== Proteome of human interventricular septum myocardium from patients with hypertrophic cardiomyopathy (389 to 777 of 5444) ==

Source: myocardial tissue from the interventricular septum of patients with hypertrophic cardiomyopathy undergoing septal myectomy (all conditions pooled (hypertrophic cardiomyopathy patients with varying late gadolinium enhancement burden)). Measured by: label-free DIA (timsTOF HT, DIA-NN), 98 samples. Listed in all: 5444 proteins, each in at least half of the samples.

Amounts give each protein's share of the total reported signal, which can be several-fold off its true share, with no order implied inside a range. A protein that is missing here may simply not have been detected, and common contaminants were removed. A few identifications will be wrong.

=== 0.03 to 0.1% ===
gene,accession
ADH5,P11766
AFG3L2,Q9Y4W6
AGL,P35573
ALDOC,P09972
ANXA11,P50995
APOA2,P02652
APOH,P02749
APOOL,Q6UXV4
ATP1B1,P05026
BCAT2,O15382
CAPZB,P47756
CAVIN2,O95810
CDC42,P60953
CDC5L,Q99459
CDH13,P55290
CFL1,P23528
CMBL,Q96DG6
CRAT,P43155
CTSB,P07858
DBT,P11182
DDT,P30046
DKFZp451N061,Q7Z3B7
DKFZp686K18196,Q6N092
DMD,P11532
DPYSL2,Q16555
DSTN,P60981
ECI2,O75521
FABP4,P15090
FKBP1A,P62942
FUNDC2,Q9BWH2
GDI2,P50395
GNAO1,P09471
GPD1L,Q8N335
GSTK1,Q9Y2Q3
GSTM3,P21266
HHATL,Q9HCP6
HIBADH,P31937
HNRNPL,P14866
HSDL2,Q6YN16
HSP90B1,P14625
IDH3B,O43837
ITGB1,P05556
LAMA2,P24043
LDHA,P00338
LGALS3,P17931
LPP,Q93052
MCC,P23508
MFAP5,Q13361
MIF,P14174
MSN,P26038
MT-ND2,P03891
MT-ND4,P03905
MTIF2,P46199
MTX2,O75431
MYH9,P35579
MYL1,P05976
NDRG2,Q9UN36
NDUFB5,O43674
NDUFB8,O95169
NDUFC1,O43677
NIBAN1,Q9BZQ8
OPA1,O60313
P4HB,P07237
PCMT1,P22061
POSTN,Q15063
PPIF,P30405
PRKACA,P17612
PSMA1,P25786
RNH1,P13489
RRAS,P10301
SAMM50,Q9Y512
SDHC,Q99643
SERPINC1,P01008
SGCG,Q13326
SLC25A20,O43772
SRI,P30626
SYNPO,Q8N3V7
THBS4,P35443
TMOD1,P28289
TMSB4X,P62328
TNNI1,P19237
UBE2N,P61088
VAPA,Q9P0L0
YWHAB,P31946

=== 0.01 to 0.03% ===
gene,accession
ACAD8,Q9UKU7
ACADS,P16219
ACADSB,P45954
ACO1,P21399
ACOT13,Q9NPJ3
ACOT9,Q9Y305
ACP1,P24666
ACSS1,Q9NUB1
ACSS3,Q9H6R3
ACT,Q562Z4
ACTR1A,P61163
ACYP2,P14621
ADIPOQ,Q15848
AHSG,P02765
ALDH5A1,P51649
ALDH7A1,P49419
ALDH9A1,P49189
AMBP,P02760
ANKRD2,Q9GZV1
ANP32A,P39687
ANXA1,P04083
ANXA7,P20073
AOC3,Q16853
APCS,P02743
APOBEC2,Q9Y235
APOO,Q9BUR5
ARCN1,P48444
ASMTL,O95671
ASPN,Q9BXN1
ATP1A1,P05023
ATP1A2,P50993
ATP2B4,P23634
B2R4A2,B2R4A2
BAG3,O95817
BANF1,O75531
BCAP31,P51572
BCLAF1,Q9NYF8
BDH1,Q02338
BLVRB,P30043
C0IMJ3,C0IMJ3
C1QBP,Q07021
C3,P01024
CACNA2D1,P54289
CADM3,Q8N126
CALD1,Q05682
CALR,P27797
CALU,O43852
CAMK2B,Q13554
CAMK2D,Q13557
CAPNS1,P04632
CAPZA2,P47755
CAST,P20810
CAV2,P51636
CCDC141,Q6ZP82
CCT2,P78371
CCT8,P50990
CD151,P48509
CDS2,O95674
CLIC4,Q9Y696
CLTB,P09497
CLTC,Q00610
CLU,P10909
COA3,Q9Y2R0
COL15A1,P39059
COL18A1,P39060
COL3A1,P02461
COL4A2,P08572
COPS7B,Q9H9Q2
COQ6,Q9Y2Z9
COQ7,Q99807
COQ8A,Q8NI60
CORO6,Q6QEF8
COX20,Q5RI15
COX6A2,Q02221
CRYZ,Q08257
CSTB,P04080
CTNNA1,P35221
CTNNA3,Q9UI47
CYB5A,P00167
DCTN1,Q14203
DCTN2,Q13561
DCXR,Q7Z4W1
DDB2,Q92466
DDX1,Q92499
DNAJA2,O60884
DNM1L,O00429
DPYD,Q12882
DST,Q03001
DUSP3,P51452
DYNC1H1,Q14204
DYNC1LI1,Q9Y6G9
DYSF,O75923
EEF1A1,P68104
EEF1B2,P24534
EEF1D,P29692
EIF4A1,P60842
EML2,O95834
ESD,P10768
EXOC3,O60645
F9,P00740
FABP5,Q01469
FERMT2,Q96AC1
FGB,P02675
FIS1,Q9Y3D6
FLNB,O75369
FN1,P02751
GANAB,Q14697
GBE1,Q04446
GC,P02774
GCDH,Q92947
GJA1,P17302
GLO1,Q04760
GLRX,P35754
GNAI1,P63096
GNB1,P62873
GNB2,P62879
GPX3,P22352
GRHPR,Q9UBQ7
GSR,P00390
GSTM2,P28161
H2AZ1/H2AZ2,P0C0S5
HAGH,Q16775
HINT1,P49773
HINT2,Q9BX68
HMGB1,P09429
HNRNPA2B1,P22626
HNRNPC,P07910
HNRNPH1,P31943
HNRNPK,P61978
HSD17B10,Q99714
HSPA2,P54652
HSPB2,Q16082
HSPB3,Q12988
IAH1,Q2TAA2
IARS2,Q9NSE4
IDH3G,P51553
IGHG3,P01860
ITGA7,Q13683
ITIH2,P19823
IVD,P26440
KPNB1,Q14974
LAMA5,O15230
LAMB1,P07942
LANCL1,O43813
LDHD,Q86WU2
LETM1,O95202
LGALS3BP,Q08380
LMNB2,Q03252
LMO7,Q8WWI1
LMOD2,Q6P5Q4
LONP1,P36776
LRPPRC,P42704
LRRC8C,Q8TDW0
LYPLA1,O75608
MACF1,Q9UPN3
MACROD1,Q9BQ69
MACROH2A1,O75367
MBOAT7,Q96N66
MCCC1,Q96RQ3
MCCC2,Q9HCC0
MCEE,Q96PE7
MICOS13,Q5XKP0
MLIP,Q5VWP3
MLYCD,O95822
MPC1,Q9Y5U8
MPST,P25325
MT-ND1,P03886
MTCH2,Q9Y6C9
MXRA7,P84157
MYH11,P35749
MYH8,P13535
MYL12B/MYL12A,O14950
MYPN,Q86TC9
NAE1,Q13564
NCL,P19338
NDRG4,Q9ULP0
NDUFA11,Q86Y39
NEDD8,Q15843
NEXN,Q0ZGT2
NFU1,Q9UMS0
NLRX1,Q86UT6
NME2,P22392
NPEPPS,P55786
NPM1,P06748
NRAP,Q86VF7
NUBPL,Q8TB37
OCIAD1,Q9NX40
ORM1,P02763
PACSIN3,Q9UKS6
PAFAH1B1,P43034
PALM2AKAP2,Q9Y2D5
PAPSS1,O43252
PCBD1,P61457
PCBP1,Q15365
PCCA,P05165
PCYOX1,Q9UHG3
PDIA6,Q15084
PDK1,Q15118
PFKP,Q01813
PHPT1,Q9NRX4
PLIN4,Q96Q06
POTEI,P0CG38
PPIB,P23284
PPP1R12B,O60237
PPP2R1A,P30153
PREB,Q9HCU5
PRKAR2A,P13861
PSMA5,P28066
PSMA7,O14818
PSMC1,P62191
PSMD1,Q99460
PSMD11,O00231
PTGES2,Q9H7Z7
PUF60,Q9UHX1
PYGM,P11217
QDPR,P09417
RAB11A,P62491
RAB1A,P62820
RAB1B,Q9H0U4
RAB21,Q9UL25
RAB33B,Q9H082
RAB5B,P61020
RAC1,P63000
RAD23B,P54727
RAN,P62826
RAP1A,P62834
RDH14,Q9HBH5
REEP5,Q00765
REXO2,Q9Y3B8
RHOC,P08134
RPL10,P27635
RPL10A,P62906
RPL12,P30050
RPL17,P18621
RPL23,P62829
RPL26,P61254
RPL27A,P46776
RPL29,P47914
RPL4,P36578
RPL5,P46777
RPL6,Q02878
RPLP2,P05387
RPS11,P62280
RPS13,P62277
RPS14,P62263
RPS2,P15880
RPS20,P60866
RPS25,P62851
RPS26,P62854
RPS3A,P61247
RPS4X,P62701
RPS5,P46782
RPS6,P62753
RPS8,P62241
RPS9,P46781
RPSA,P08865
RTN3,O95197
RTN4,Q9NQC3
RYR2,Q92736
S100A10,P60903
S100A11,P31949
S100A13,Q99584
S100A4,P26447
SAR1B,Q9Y6B6
SCCPDH,Q8NBX0
SCO1,O75880
SCRN2,Q96FV2
SELENBP1,Q13228
SERPINF2,P08697
SGCB,Q16585
SGCD,Q92629
SH3BGR,P55822
SHROOM3,Q8TF72
SNTA1,Q13424
SOD3,P08294
SSPN,Q14714
ST13,P50502
STOM,P27105
SYNPO2,Q9UMS6
TAGLN2,P37802
TBCA,O75347
TGFBI,Q15582
TIMM13,Q9Y5L4
TLN1,Q9Y490
TLN2,Q9Y4G6
TMEM205,Q6UW68
TNKS1BP1,Q9C0C2
TNS1,Q9HBL0
TNXB,P22105
TOMM70,O94826
TP53I3,Q53FA7
TPT1,P13693
TSPO,P30536
TST,Q16762
TTR,P02766
TXNL1,O43396
UBA1,P22314
UBFD1,O14562
UNC45B,Q8IWX7
UTRN,P46939
VAPB,O95292
VCAN,P13611
XIRP2,A4UGR9
XPNPEP3,Q9NQH7
YWHAQ,P27348